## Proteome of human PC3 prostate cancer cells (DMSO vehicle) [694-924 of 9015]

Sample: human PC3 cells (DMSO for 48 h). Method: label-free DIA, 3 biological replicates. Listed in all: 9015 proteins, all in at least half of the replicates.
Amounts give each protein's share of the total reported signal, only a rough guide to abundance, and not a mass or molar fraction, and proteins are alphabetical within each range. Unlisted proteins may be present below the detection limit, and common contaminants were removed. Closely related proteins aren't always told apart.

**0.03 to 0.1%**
ACADM (Medium-chain specific acyl-CoA dehydrogenase, mitochondrial); ACSL3 (Fatty acid CoA ligase Acsl3); AIP (AH receptor-interacting protein); AKR7A2 (Aflatoxin B1 aldehyde reductase member 2); ALDH18A1 (Delta-1-pyrroline-5-carboxylate synthase); ALDH1B1 (Aldehyde dehydrogenase X, mitochondrial); ALYREF (THO complex subunit 4); APOBEC3C (DNA dC->dU-editing enzyme APOBEC-3C); ARL3 (ADP-ribosylation factor-like protein 3); BZW1 (eIF5-mimic protein 2); CAP1 (Adenylyl cyclase-associated protein 1); CDK5 (Cyclin-dependent kinase 5); CEPT1 (Choline/ethanolaminephosphotransferase 1); COPB2 (Coatomer subunit beta'); COPG1 (Coatomer subunit gamma-1); COPS5 (COP9 signalosome complex subunit 5); CORO1C (Coronin-1C); CPSF7 (Cleavage and polyadenylation specificity factor subunit 7); CSK (Tyrosine-protein kinase CSK); CTPS1 (CTP synthase 1); CUL2 (Cullin-2); DDX46 (Probable ATP-dependent RNA helicase DDX46); EIF3E (Eukaryotic translation initiation factor 3 subunit E); EIF5B (Eukaryotic translation initiation factor 5B); EMG1 (Ribosomal RNA small subunit methyltransferase NEP1); ETF1 (Eukaryotic peptide chain release factor subunit 1).
FKBP3 (Peptidyl-prolyl cis-trans isomerase FKBP3); GLS (Glutaminase kidney isoform, mitochondrial); GMPS (GMP synthase [glutamine-hydrolyzing]); GNPDA1 (Glucosamine-6-phosphate deaminase 1); GOT1 (Aspartate aminotransferase, cytoplasmic); GPD2 (Glycerol-3-phosphate dehydrogenase, mitochondrial); GSR (Glutathione reductase, mitochondrial); GSTM3 (Glutathione S-transferase Mu 3); HDGFL2 (Hepatoma-derived growth factor-related protein 2); HMGB3 (High mobility group protein B3); HNRNPF (Heterogeneous nuclear ribonucleoprotein F); HUWE1 (E3 ubiquitin-protein ligase HUWE1); ITGA2 (Integrin alpha-2); ITGA6 (Integrin alpha-6); MCM4 (DNA replication licensing factor MCM4); MTDH (Protein LYRIC); NRDC (Nardilysin); P4HA1 (Prolyl 4-hydroxylase subunit alpha-1); PAK2 (Serine/threonine-protein kinase PAK 2); PPM1G (Protein phosphatase 1G); PRKACA (cAMP-dependent protein kinase catalytic subunit alpha); PSMA5 (Proteasome subunit alpha type-5); PSMA7 (Proteasome subunit alpha type-7); RAB11B (Ras-related protein Rab-11B); RAVER1 (Ribonucleoprotein PTB-binding 1); RETSAT (All-trans-retinol 13,14-reductase).
RFC5 (Replication factor C subunit 5); RNPEP (Aminopeptidase B); RPS24 (Small ribosomal subunit protein eS24); RRM2 (Ribonucleoside-diphosphate reductase subunit M2); SAR1B (Small COPII coat GTPase SAR1B); SARNP (SAP domain-containing ribonucleoprotein); SARS1 (Serine--tRNA ligase, cytoplasmic); SART3 (Spliceosome associated factor 3, U4/U6 recycling protein); SHMT2 (Serine hydroxymethyltransferase, mitochondrial); SMCHD1 (Structural maintenance of chromosomes flexible hinge domain-containing protein 1); SNRNP70 (U1 small nuclear ribonucleoprotein 70 kDa); SNRPGP15/SNRPG (Putative small nuclear ribonucleoprotein G-like protein 15); SNU13 (NHP2-like protein 1); STRBP (Spermatid perinuclear RNA-binding protein); TECR (Very-long-chain enoyl-CoA reductase); TFG (Protein TFG); TNPO1 (Transportin-1); TOMM34 (Mitochondrial import receptor subunit TOM34); UBA6 (Ubiquitin-like modifier-activating enzyme 6); UQCRFS1 (Cytochrome b-c1 complex subunit Rieske, mitochondrial); VPS26A (Vacuolar protein sorting-associated protein 26A); VPS35 (Vacuolar protein sorting-associated protein 35); XRN2 (5'-3' exoribonuclease 2).

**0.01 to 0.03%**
ABCF3 (ATP-binding cassette sub-family F member 3); ACAA1 (3-ketoacyl-CoA thiolase, peroxisomal); ACO2 (Aconitate hydratase, mitochondrial); ACSL4 (Long-chain-fatty-acid--CoA ligase 4); ADAR (Double-stranded RNA-specific adenosine deaminase); ADISSP (Adipose-secreted signaling protein); ADSS2 (Adenylosuccinate synthetase isozyme 2); AK4 (Adenylate kinase 4, mitochondrial); AKR1A1 (Aldo-keto reductase family 1 member A1); AKT1S1 (Proline-rich AKT1 substrate 1); AP1M1 (AP-1 complex subunit mu-1); API5 (Apoptosis inhibitor 5); ARF6 (ADP-ribosylation factor 6).
ARHGAP29 (Rho GTPase-activating protein 29); ARPC2 (Actin-related protein 2/3 complex subunit 2); ATXN10 (Ataxin-10); BCAP31 (B-cell receptor-associated protein 31); BCL2L2 (Bcl-2-like protein 2); BLMH (Bleomycin hydrolase); BOLA2 (BolA-like protein 2); BTF3 (Transcription factor BTF3); BUB3 (Mitotic checkpoint protein BUB3); CAPRIN1 (Caprin-1); CDC5L (Cell division cycle 5-like protein); CHMP4B (Charged multivesicular body protein 4b); CHORDC1 (Cysteine and histidine-rich domain-containing protein 1).
CNN3 (Calponin-3); CORO1B (Coronin-1B); CPOX (Oxygen-dependent coproporphyrinogen-III oxidase, mitochondrial); CS (Citrate synthase, mitochondrial); CSNK2B (Casein kinase II subunit beta); CTNNB1 (Catenin beta-1); CTNND1 (Catenin delta-1); CUL4B (Cullin-4B); CYB5R3 (NADH-cytochrome b5 reductase 3); DEK (Protein DEK); DHCR7 (7-dehydrocholesterol reductase); DHX15 (ATP-dependent RNA helicase DHX15); DHX30 (ATP-dependent RNA helicase DHX30).
DNAJA2 (DnaJ homolog subfamily A member 2); DNAJB1 (DnaJ homolog subfamily B member 1); DNM2 (Dynamin-2); EFTUD2 (116 kDa U5 small nuclear ribonucleoprotein component); EIF1 (Eukaryotic translation initiation factor 1); EIF2A (Eukaryotic translation initiation factor 2A); EIF2B5 (Translation initiation factor eIF2B subunit epsilon); EIF3D (Eukaryotic translation initiation factor 3 subunit D); EIF4H (Eukaryotic translation initiation factor 4H); ETHE1 (Persulfide dioxygenase ETHE1, mitochondrial); FAF2 (FAS-associated factor 2); FTSJ3 (pre-rRNA 2'-O-ribose RNA methyltransferase FTSJ3); FUBP1 (Far upstream element-binding protein 1).
GALK1 (Galactokinase); GLOD4 (Glyoxalase domain-containing protein 4); GRPEL1 (GrpE protein homolog 1, mitochondrial); HARS1 (Histidine--tRNA ligase, cytoplasmic); HARS2 (Histidine--tRNA ligase, mitochondrial); HM13 (Signal peptide peptidase); IDH1 (Isocitrate dehydrogenase [NADP] cytoplasmic); IGBP1 (Immunoglobulin-binding protein 1); INF2 (Inverted formin-2); JPT2 (Jupiter microtubule associated homolog 2); KARS1 (Lysine--tRNA ligase); LACTB2 (Endoribonuclease LACTB2); LARP1 (La-related protein 1).
LGALS3 (Galectin-3); LRRC47 (Leucine-rich repeat-containing protein 47); LSS (Lanosterol synthase); LTA4H (Leukotriene A-4 hydrolase); LXN (Latexin); MAPK1 (Mitogen-activated protein kinase 1); MAPRE1 (Microtubule-associated protein RP/EB family member 1); MAT2A (S-adenosylmethionine synthase isoform type-2); MAT2B (Methionine adenosyltransferase 2 subunit beta); MSMP (Prostate-associated microseminoprotein); MYO1B (Unconventional myosin-Ib); MYO1C (Unconventional myosin-Ic); NAMPT (Nicotinamide phosphoribosyltransferase).
NDUFB10 (NADH dehydrogenase [ubiquinone] 1 beta subcomplex subunit 10); NOL9 (Polynucleotide 5'-hydroxyl-kinase NOL9); NOP2 (28S rRNA (cytosine(4447)-C(5))-methyltransferase); NOP58 (Nucleolar protein 58); NOSIP (Nitric oxide synthase-interacting protein); NSFL1C (NSFL1 cofactor p47); NUP155 (Nuclear pore complex protein Nup155); NUP205 (Nuclear pore complex protein Nup205); NUP54 (Nucleoporin p54); PCNP (PEST proteolytic signal-containing nuclear protein); PDCD5 (Programmed cell death protein 5); PDCD6 (Programmed cell death protein 6); PDLIM5 (PDZ and LIM domain protein 5).
PITPNB (Phosphatidylinositol transfer protein beta isoform); PLOD1 (Procollagen-lysine,2-oxoglutarate 5-dioxygenase 1); POLD1 (DNA polymerase delta catalytic subunit); PPP1R14B (Protein phosphatase 1 regulatory subunit 14B); PPP2R5D (Serine/threonine-protein phosphatase 2A 56 kDa regulatory subunit delta isoform); PREP (Prolyl endopeptidase); PRPF31 (U4/U6 small nuclear ribonucleoprotein Prp31); PRPF8 (Pre-mRNA-processing-splicing factor 8); PRPSAP1 (Phosphoribosyl pyrophosphate synthase-associated protein 1); PSMB5 (Proteasome subunit beta type-5); PSMD11 (26S proteasome non-ATPase regulatory subunit 11); PSMD6 (26S proteasome non-ATPase regulatory subunit 6); RAD21 (Double-strand-break repair protein rad21 homolog).
RALY (RNA-binding protein Raly); RANGAP1 (Ran GTPase-activating protein 1); RBBP5 (Retinoblastoma-binding protein 5); RBBP9 (Serine hydrolase RBBP9); RBM14 (RNA-binding protein 14); RBM39 (RNA-binding protein 39); RDH11 (Retinol dehydrogenase 11); RECQL (ATP-dependent DNA helicase Q1); ROCK2 (Rho-associated protein kinase 2); RPF2 (Ribosome production factor 2 homolog); RPL28 (Large ribosomal subunit protein eL28); RPL35A (Large ribosomal subunit protein eL33); RPS6KA1 (Ribosomal protein S6 kinase alpha-1).
RPS6KA3 (Ribosomal protein S6 kinase alpha-3); RRS1 (Ribosome biogenesis regulatory protein homolog); RSL1D1 (Ribosomal L1 domain-containing protein 1); RTRAF (RNA transcription, translation and transport factor protein); RUVBL2 (RuvB-like 2); S100A16 (Protein S100-A16); SCAMP3 (Secretory carrier-associated membrane protein 3); SCCPDH (Saccharopine dehydrogenase-like oxidoreductase); SEPTIN7 (Septin-7); SLC1A5 (Neutral amino acid transporter B(0)); SLC25A4 (ADP/ATP translocase 1); SMARCA5 (SWI/SNF-related matrix-associated actin-dependent regulator of chromatin subfamily A member 5); SNTB2 (Beta-2-syntrophin).
SRP54 (Signal recognition particle subunit SRP54); SRP72 (Signal recognition particle subunit SRP72); SRSF9 (Serine/arginine-rich splicing factor 9); SSR4 (Translocon-associated protein subunit delta); SYAP1 (Synapse-associated protein 1); TES (Testin); TFAM (Transcription factor A, mitochondrial); TIA1 (Cytotoxic granule associated RNA binding protein TIA1); TIMM50 (Mitochondrial import inner membrane translocase subunit TIM50); TIMM8A (Mitochondrial import inner membrane translocase subunit Tim8 A); TIPRL (TIP41-like protein); TM9SF3 (Transmembrane 9 superfamily member 3); TMEM33 (Transmembrane protein 33).
TNPO2 (Transportin-2); TPD52 (Tumor protein D52); TRAP1 (Heat shock protein 75 kDa, mitochondrial); TRIR (Telomerase RNA component interacting RNase); U2SURP (U2 snRNP-associated SURP motif-containing protein); UBE2M (NEDD8-conjugating enzyme Ubc12); UBE2O ((E3-independent) E2 ubiquitin-conjugating enzyme); UFM1 (Ubiquitin-fold modifier 1); UPF1 (Regulator of nonsense transcripts 1); UROD (Uroporphyrinogen decarboxylase); VKORC1 (Vitamin K epoxide reductase complex subunit 1); WDR75 (WD repeat-containing protein 75); ZNRD2 (Protein ZNRD2).